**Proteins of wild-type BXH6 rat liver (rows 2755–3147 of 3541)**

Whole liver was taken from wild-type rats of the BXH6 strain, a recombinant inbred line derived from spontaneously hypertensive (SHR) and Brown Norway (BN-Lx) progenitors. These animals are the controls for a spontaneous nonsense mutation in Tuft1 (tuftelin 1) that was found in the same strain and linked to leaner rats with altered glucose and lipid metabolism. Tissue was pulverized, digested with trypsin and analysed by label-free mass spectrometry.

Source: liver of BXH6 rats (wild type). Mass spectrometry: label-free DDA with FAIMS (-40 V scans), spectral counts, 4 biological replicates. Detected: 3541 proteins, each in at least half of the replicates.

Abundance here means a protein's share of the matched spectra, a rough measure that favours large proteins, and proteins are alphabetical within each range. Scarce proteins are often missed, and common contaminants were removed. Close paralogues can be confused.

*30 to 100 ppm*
A6JPW3 (Similar to scavenger receptor type A SR-A (Predicted)); AABR07021955.1 (Delta(14)-sterol reductase LBR); Abcb10 (ATP-binding cassette sub-family B member 10, mitochondrial); Abhd4 ((Lyso)-N-acylphosphatidylethanolamine lipase); Abracl (Costars family protein ABRACL); Acap2 (Arf-GAP with coiled-coil, ANK repeat and PH domain-containing protein 2); Actr1b (Beta-centractin); Aftph (Aftiphilin); Aimp1 (Aminoacyl tRNA synthetase complex-interacting multifunctional protein 1); Akr1c13 (Aldo-keto reductase family 1, member C13); Aldoc (Fructose-bisphosphate aldolase C); Alg11 (GDP-Man:Man(3)GlcNAc(2)-PP-Dol alpha-1,2-mannosyltransferase); Alg8 (Alpha-1,3-glucosyltransferase); Alyref (Aly/REF export factor); Ang2 (Angiogenin ribonuclease 2); Angptl6 (Angiopoietin-like 6); Anp32b (Acidic leucine-rich nuclear phosphoprotein 32 family member B); Anxa13 (Annexin); Apip (Methylthioribulose-1-phosphate dehydratase); Apoc1 (Apolipoprotein C-I); Arih1 (RBR-type E3 ubiquitin transferase); Armt1 (Damage-control phosphatase ARMT1); Arrb1 (Beta-arrestin-1); Ascc2 (Activating signal cointegrator 1 complex subunit 2); Atg2b (Autophagy related 2B).
Atrn (Attractin); Avpr1a (Vasopressin V1a receptor); B0BNC9 (Quinone oxidoreductase-like protein 2); Bag6 (Large proline-rich protein BAG6); Baiap2l1 (BAR/IMD domain-containing adapter protein 2-like 1); Bcas2 (Pre-mRNA-splicing factor SPF27); Bccip (BRCA2 and CDKN1A interacting protein); Bles03 (UPF0696 protein C11orf68 homolog); Bltp3b (Similar to CG31653-PA, isoform CRA_a); Brcc3 (Lys-63-specific deubiquitinase BRCC36); Btd (Biotinidase); Btf3l4 (Transcription factor BTF3); C1qa (Complement C1q subcomponent subunit A); C1r (Complement C1r subcomponent); Camk1 (Calcium/calmodulin-dependent protein kinase type 1); Capza1 (F-actin-capping protein subunit alpha-1); Ccdc6 (Coiled-coil domain containing 6); Cd47 (Leukocyte surface antigen CD47); Cd59 (CD59 glycoprotein); Cdc23 (Cell division cycle 23); Cdc42ep1 (Cdc42 effector protein 1); Cdc42ep4 (CDC42 effector protein (Rho GTPase binding) 4 (Predicted), isoform CRA_a); Cdk11b (Cyclin-dependent kinase 11B); Cdk9 (Cyclin-dependent kinase 9); Cemip2 (hyaluronoglucosaminidase).
Ces1f (Liver carboxylesterase 1F); Chmp1a (Charged multivesicular body protein 1A); Chmp6 (Charged multivesicular body protein 6); Chp1 (Calcineurin B homologous protein 1); Cnpy3 (Protein canopy homolog 3); Coa3 (Cytochrome c oxidase assembly factor 3); Col3a1 (Collagen alpha-1(III) chain); Commd3 (COMM domain-containing protein 3); Commd6 (COMM domain-containing protein 6); Cops3 (COP9 signalosome complex subunit 3); Cpd (Carboxypeptidase D); Cpsf6 (Cleavage and polyadenylation specificity factor subunit 6); Cr1l (Complement component receptor 1-like protein); Crbn (Protein cereblon); Creb1 (Cyclic AMP-responsive element-binding protein 1); Csrp1 (Cysteine and glycine-rich protein 1); Cstb (Cystatin-B); Ctdsp1 (protein-serine/threonine phosphatase); Ctnnbl1 (Beta-catenin-like protein 1); Ctsf (Cathepsin F); Cul5 (Cullin-5); Cuta (Protein CutA); Cxhxorf38 (RGD1565685 protein); Dazap1 (DAZ associated protein 1); Dcps (m7GpppX diphosphatase).
Dennd2a (DENN domain containing 2A); Dennd4c (DENN domain containing 4C); Dhrs13 (Dehydrogenase/reductase 13); Dhrs3 (Dehydrogenase/reductase 3); Dhx30 (ATP-dependent RNA helicase DHX30); Dhx36 (ATP-dependent DNA/RNA helicase DHX36); Dipk2a (Ab2-095); Dnajb1_predicted (DnaJ (Hsp40) homolog, subfamily B, member 1 (Predicted), isoform CRA_a); Dnph1 (5-hydroxymethyl-dUMP N-hydrolase); Dock1 (Dedicator of cyto-kinesis 1); Dpf2 (Double PHD fingers 2); Dpt (Dermatopontin (Predicted), isoform CRA_a); Dtymk (dTMP kinase); Dusp23 (Dual specificity protein phosphatase 23); Dynlrb1 (Dynein light chain roadblock-type 1); Efr3a (EFR3 homolog A); Ehd2 (EH domain-containing protein 2); Eif1 (Eukaryotic translation initiation factor 1); Eif4a2 (Eukaryotic initiation factor 4A-II); Elp2 (Elongator complex protein 2); Elp3 (Elongator complex protein 3); Enoph1 (Enolase-phosphatase E1); Ensa (Alpha-endosulfine); ENSRNOG00000063412 (Small nuclear ribonucleoprotein E); ENSRNOG00000065040 (Ig-like domain-containing protein).
ENSRNOG00000070244 (Ig-like domain-containing protein); Entpd8 (Ectonucleoside triphosphate diphosphohydrolase 8); Eny2 (Transcription and mRNA export factor ENY2); Erh (Enhancer of rudimentary homolog); Erlin1 (Erlin-1); Etnk2 (Ethanolamine kinase 2); Exoc2 (Exocyst complex component 2); Exoc3 (Exocyst complex component 3); Exoc8 (Exocyst complex component 8); Exosc10 (Exosome complex component 10); Exosc6 (Exosome complex component MTR3); Exosc9 (Exosome complex component RRP45); Fads6 (Fatty acid desaturase 6); Fam210b (Similar to RIKEN cDNA 2010011I20 (Predicted), isoform CRA_a); Fam3c (Protein FAM3C); Fdx2 (Ferredoxin-2, mitochondrial); Fgl1 (Fibrinogen-like protein 1); Fkbp15 (peptidylprolyl isomerase); Fmc1 (Protein FMC1 homolog); Foxred1 (FAD-dependent oxidoreductase domain-containing protein 1); Fpgs (tetrahydrofolate synthase); Frrs1 (Ferric-chelate reductase 1); Fus (RNA-binding protein FUS); G22p1 (X-ray repair cross-complementing protein 6); Gaa (Lysosomal alpha-glucosidase).
Galnt1 (Polypeptide N-acetylgalactosaminyltransferase 1); Gar1 (H/ACA ribonucleoprotein complex subunit 1); Gatd1 (Glutamine amidotransferase-like class 1 domain-containing protein 1); Ggact (Gamma-glutamylaminecyclotransferase); Gmfb (Glia maturation factor beta); Gna11 (Guanine nucleotide-binding protein subunit alpha-11); Golph3 (Golgi phosphoprotein 3); Gorasp2 (Golgi reassembly-stacking protein 2); Gpd1l (Glycerol-3-phosphate dehydrogenase); Grn (Progranulin); Grwd1 (Glutamate-rich WD repeat-containing protein 1); Gsta2 (Glutathione S-transferase alpha-2); Gtf2b (Transcription initiation factor IIB); Gtf2f1 (General transcription factor IIF subunit 1); Gtpbp3 (5-taurinomethyluridine-[tRNA] synthase subunit GTPB3, mitochondrial); Gucy1b1 (Guanylate cyclase soluble subunit beta-1); H2az1 (Histone H2A.Z); Hars2 (histidine--tRNA ligase); Hgfac (Hepatocyte growth factor activator serine protease); Hip1 (Huntingtin interacting protein 1); Hnrnpa0 (Heterogeneous nuclear ribonucleoprotein A0); Hnrnpdl (Heterogeneous nuclear ribonucleoprotein D-like); Htt (Huntingtin); Icam1 (Intercellular adhesion molecule 1); Ifit2 (Interferon-induced protein with tetratricopeptide repeats 2).
Ikbkb (Inhibitor of nuclear factor kappa-B kinase subunit beta); Inpp5k (Inositol polyphosphate 5-phosphatase K); Insr (Insulin receptor); Kdsr (3-dehydrosphinganine reductase); Klc1 (Kinesin light chain 1); Lars2 (leucine--tRNA ligase); Lcat (Phosphatidylcholine-sterol acyltransferase); Lgals3 (Galectin-3); Lin7c (Protein lin-7 homolog C); Lipc (Hepatic triacylglycerol lipase); Lratd2 (LRAT domain containing 2); Lypla1 (Acyl-protein thioesterase 1); Magix (PDZ domain-containing protein MAGIX); Man1a2 (alpha-1,2-Mannosidase); Man2b2 (Ab2-450); Maoa (Amine oxidase [flavin-containing] A); Map1 (T-kininogen 1); Mapk1 (Mitogen-activated protein kinase 1); Mbl1 (Mannose-binding protein A); Mcm4 (DNA replication licensing factor MCM4); Mcm7 (DNA replication licensing factor MCM7); Mdp1 (Magnesium-dependent phosphatase 1); Meak7 (MTOR-associated protein MEAK7); Mecp2 (Methyl-CpG-binding protein 2); Metap2 (Methionine aminopeptidase 2).
Mettl13 (eEF1A lysine and N-terminal methyltransferase); Mfap1a (Microfibrillar-associated protein 1A); Mfsd4b3 (Major facilitator superfamily domain containing 4B2 like 2); Mgst2 (Microsomal glutathione S-transferase 2); Mgst3 (Microsomal glutathione S-transferase 3); Mlf2 (Myeloid leukemia factor 2); Mms19 (MMS19 nucleotide excision repair protein); Mocs3 (Adenylyltransferase and sulfurtransferase MOCS3); Mrpl13 (Large ribosomal subunit protein uL13m); Mrpl17 (Large ribosomal subunit protein bL17m); Mrpl18 (Mitochondrial ribosomal protein L18); Mrpl19 (Large ribosomal subunit protein bL19m); Mrpl2 (Large ribosomal subunit protein uL2m); Mrpl33 (Large ribosomal subunit protein bL33m); Mrpl42 (Large ribosomal subunit protein mL42); Mrpl46 (Large ribosomal subunit protein mL46); Mrps12 (Small ribosomal subunit protein uS12m); Mrps17 (Small ribosomal subunit protein uS17m); Mrps35 (Mitochondrial ribosomal protein S35); Mrps9 (Small ribosomal subunit protein uS9m); Msmo1 (Methylsterol monooxygenase 1); Mtif2 (Translation initiation factor IF-2, mitochondrial); Mtx3 (Metaxin); Myadm (Myeloid-associated differentiation marker); Myd88 (Myeloid differentiation primary response protein MyD88).
Myef2 (Myelin expression factor 2); Myl1 (Myosin light chain 1/3, skeletal muscle isoform); Myo9b (Unconventional myosin-IXb); Nadk (NAD kinase); Nap1l4 (Nucleosome assembly protein 1-like 4); Nat1 (Arylamine N-acetyltransferase 1); Nceh1 (Neutral cholesterol ester hydrolase 1); Ndufa2 (NADH dehydrogenase [ubiquinone] 1 alpha subcomplex subunit 2); Ndufaf1 (Complex I intermediate-associated protein 30, mitochondrial); Ndufb3 (NADH dehydrogenase [ubiquinone] 1 beta subcomplex subunit 3); Ndufb6 (NADH dehydrogenase [ubiquinone] 1 beta subcomplex subunit 6); Ndufb8 (NADH dehydrogenase [ubiquinone] 1 beta subcomplex subunit 8, mitochondrial); Nelfb (Negative elongation factor complex member B); Nfia (Nuclear factor 1 A-type); Nfib (Nuclear factor 1); Nmd3 (60S ribosomal export protein NMD3); Nt5c3b (7-methylguanosine phosphate-specific 5'-nucleotidase); Nudcd2 (NudC domain-containing protein 2); Nudcd3 (NudC domain containing 3); Nup153 (Nuclear pore complex protein Nup153); Oas1a (2'-5'-oligoadenylate synthase 1A); Orm1 (Alpha-1-acid glycoprotein); Osbpl1a (Oxysterol-binding protein-related protein 1); Pafah2 (Platelet-activating factor acetylhydrolase 2, cytoplasmic); Palld (Palladin).
Pam16 (Presequence translocase associated motor 16); Pank4 (4'-phosphopantetheine phosphatase); Papss1 (Bifunctional 3'-phosphoadenosine 5'-phosphosulfate synthase 1); Pbxip1 (Pre-B-cell leukemia transcription factor-interacting protein 1); Pds5b (Sister chromatid cohesion protein PDS5 homolog B); Pex7 (Peroxisomal targeting signal 2 receptor); Pfkm (ATP-dependent 6-phosphofructokinase, muscle type); Phkg2 (Phosphorylase b kinase gamma catalytic chain, liver/testis isoform); Pik3r1 (Phosphatidylinositol 3-kinase regulatory subunit alpha); Pir (Pirin); Pkp3 (Plakophilin-3); Plcd1 (1-phosphatidylinositol 4,5-bisphosphate phosphodiesterase delta-1); Plekha6 (Pleckstrin homology domain containing A6); Plekhf2 (Pleckstrin homology domain-containing family F member 2); Plgrkt (Plasminogen receptor (KT)); Poglut3 (Protein O-glucosyltransferase 3); Poldip3 (Polymerase delta-interacting protein 3); Polr2a (DNA-directed RNA polymerase subunit); Polr2e (DNA-directed RNA polymerases I, II, and III subunit RPABC1); Ppip5k2 (Inositol hexakisphosphate and diphosphoinositol-pentakisphosphate kinase); Ppm1b (Protein phosphatase 1B); Ppt1 (Palmitoyl-protein thioesterase 1); Prcp (Lysosomal Pro-X carboxypeptidase); Prmt1 (Protein arginine N-methyltransferase 1); Prp4k (Serine/threonine-protein kinase PRP4 homolog).
Prpf19 (Pre-mRNA-processing factor 19); Prpf4 (U4/U6 small nuclear ribonucleoprotein Prp4); Prpf6 (Pre-mRNA-processing factor 6); Prps2 (Ribose-phosphate pyrophosphokinase 2); Prrc2a (Protein PRRC2A); Psip1 (PC4 and SFRS1-interacting protein); Ptgr2 (Prostaglandin reductase 2); Ptpa (Serine/threonine-protein phosphatase 2A activator); Ptpn1 (Tyrosine-protein phosphatase non-receptor type 1); Ptpn12 (Tyrosine-protein phosphatase non-receptor type 12); Ptpn9 (Tyrosine-protein phosphatase non-receptor type 9); Pts (6-pyruvoyl tetrahydrobiopterin synthase); Pycr3 (Pyrroline-5-carboxylate reductase 3); Q6P6G2 (Bombesin receptor-activated protein C6orf89 homolog); Rab33b (small monomeric GTPase); Rab3gap1 (Rab3 GTPase-activating protein catalytic subunit); Ralgps2 (Ral GEF with PH domain and SH3 binding motif 2); Rbbp4 (RCG64324); Rbm8a (RNA-binding protein 8A); Rcbtb2 (RCC1 and BTB domain-containing protein 2); Rcc1 (Regulator of chromosome condensation 1); rCG_21182 (RCG21182, isoform CRA_a); rCG_23431 (RCG23431); rCG_24178 (4a-hydroxytetrahydrobiopterin dehydratase); rCG_33529 (RCG33529, isoform CRA_c).
rCG_40148 (Selenide, water dikinase 2); rCG_43766 (RCG43766); rCG_54570 (Apoptosis regulator BAX); rCG_54768 (RCG54768, isoform CRA_b); rCG_56957 (UDP-glucuronosyltransferase); rCG_63044 (RCG63044); Rcn3 (Reticulocalbin-3); Relch (RAB11-binding protein RELCH); Retreg3 (Fam134c protein); RGD1311331_predicted (HCLS1-binding protein 3); Rint1 (RAD50-interacting protein 1); Rnf113a2 (Zinc finger protein 183); Rnf14 (E3 ubiquitin-protein ligase RNF14); Rpia (Ribose-5-phosphate isomerase); Rpl34 (Large ribosomal subunit protein eL34); Rras2 (RCG40097); Safb2 (Scaffold attachment factor B2); Scyl2 (SCY1-like protein 2); Sdc2 (Syndecan-2); Sdf4 (45 kDa calcium-binding protein); Sdhc (Succinate dehydrogenase cytochrome b560 subunit, mitochondrial); Serpind1 (Heparin cofactor 2); Set (Protein SET); Sfxn5 (Sideroflexin-5); Sgsh (N-sulfoglucosamine sulfohydrolase).
Sh3bgrl3 (SH3 domain-binding glutamic acid-rich-like protein 3); Sh3gl1 (Endophilin-A2); Sh3glb1 (Endophilin-B1); Shc1 (SHC-transforming protein 1); Sik3 (Serine/threonine-protein kinase SIK3); Slc10a1 (Hepatic sodium/bile acid cotransporter); Slc22a1 (Solute carrier family 22 member 1); Slc23a1 (Solute carrier family 23 member 1); Slc33a1 (Acetyl-coenzyme A transporter 1); Slc37a4 (Solute carrier family 37 member 4); Slc38a3 (Sodium-coupled neutral amino acid transporter 3); Slc43a1 (Solute carrier family 43, member 1); Slco2b1 (Solute carrier organic anion transporter family member 2B1); Slmap (Sarcolemmal membrane-associated protein); Smad3 (Mothers against decapentaplegic homolog 3); Smpdl3a (Cyclic GMP-AMP phosphodiesterase SMPDL3A); Snrpb (Small nuclear ribonucleoprotein-associated protein B); Snrpd1 (Small nuclear ribonucleoprotein Sm D1); Snw1 (SNW domain-containing protein 1); Spag7 (Sperm-associated antigen 7); Spcs2 (Signal peptidase complex subunit 2); Spp2 (Secreted phosphoprotein 24); Spryd7 (SPRY domain-containing protein 7); Sqstm1 (Sequestosome-1); Srgap2 (SLIT-ROBO Rho GTPase-activating protein 2).
Srp19 (Signal recognition particle 19 kDa protein); Srsf2 (Serine/arginine-rich splicing factor 2); Stap2 (Signal transducing adaptor family member 2); Steap3 (Metalloreductase STEAP3); Strn (Striatin); Synj2bp (Synaptojanin-2-binding protein); Tcof1_predicted (Treacher Collins Franceschetti syndrome 1, homolog (Predicted), isoform CRA_a); Tfip11 (Tuftelin-interacting protein 11); Thoc1 (THO complex subunit 1); Timmdc1 (Complex I assembly factor TIMMDC1, mitochondrial); Tiprl (TIP41-like protein); Tmem126a (Transmembrane protein 126A); Tmem176a (Transmembrane protein 176A); Tmem177 (Transmembrane protein 177); Tnpo3 (Transportin 3); Tomm22 (Mitochondrial import receptor subunit TOM22 homolog); Tomm34 (Mitochondrial import receptor subunit TOM34); Tomm40 (Mitochondrial import receptor subunit TOM40 homolog); Tpm1 (Tropomyosin alpha-1 chain); Trabd (TraB domain containing); Trim47 (E3 ubiquitin-protein ligase TRIM47); Ttc19 (Tetratricopeptide repeat protein 19, mitochondrial); Ttc39b (Tetratricopeptide repeat protein 39B); Ttc39c (Tetratricopeptide repeat protein 39C); Tuba1b (Tubulin alpha-1B chain).
Tuba4a (Tubulin alpha-4A chain); Tubb6 (Tubulin beta chain); Tubg1 (Tubulin gamma-1 chain); Txlng (Taxilin gamma); Txndc12 (Thioredoxin domain-containing protein 12); Txndc9 (Thioredoxin domain-containing protein 9); Uap1l1 (UDP-N-acetylhexosamine pyrophosphorylase-like protein 1); Ube2n (Ubiquitin-conjugating enzyme E2 N); Ube2o ((E3-independent) E2 ubiquitin-conjugating enzyme); Ubfd1 (Ubiquitin domain-containing protein UBFD1); Ubqln4 (Ubiquilin-4); Ubr1 (E3 ubiquitin-protein ligase); Ubxn1 (UBX domain-containing protein 1); Ubxn7 (UBX domain-containing protein 7); Uchl3 (Ubiquitin carboxyl-terminal hydrolase isozyme L3); Ugt2b34l1 (UDP-glucuronosyltransferase); Ugt2b37 (UDP-glucuronosyltransferase 2B37); Urod (Uroporphyrinogen decarboxylase); Usp4 (Ubiquitin carboxyl-terminal hydrolase 4); Vamp8 (Vesicle-associated membrane protein 8); Vps41 (Vacuolar protein sorting-associated protein 41 homolog); Wasf2 (Wiskott-Aldrich syndrome protein family member); Wbp11 (WW domain-binding protein 11); Wbp2 (WW domain-binding protein 2); Wdr26 (WD repeat-containing protein 26).
Wdr37 (WD repeat-containing protein 37); Wdr5 (WD repeat-containing protein 5); Wdr82 (WD repeat-containing protein 82); Wnk1 (Serine/threonine-protein kinase WNK1); Xpot (Exportin-T); Xrn2 (5'-3' exoribonuclease); Yipf6 (Protein YIPF6); Ylpm1 (YLP motif-containing protein 1); Zbed5 (RCG21454); Zbtb20 (Zinc finger and BTB domain containing 20); Zbtb8os (Protein archease); Zc3h15l1 (Zinc finger CCCH domain-containing protein 15); Zc3h7b (Zinc finger CCCH-type containing 7B); Zfp207 (RCG33491, isoform CRA_a); Zfpl1 (Zinc finger protein-like 1); Zfr (Zinc finger RNA-binding protein); Zmpste24 (CAAX prenyl protease); Znf830 (Zinc finger protein 830).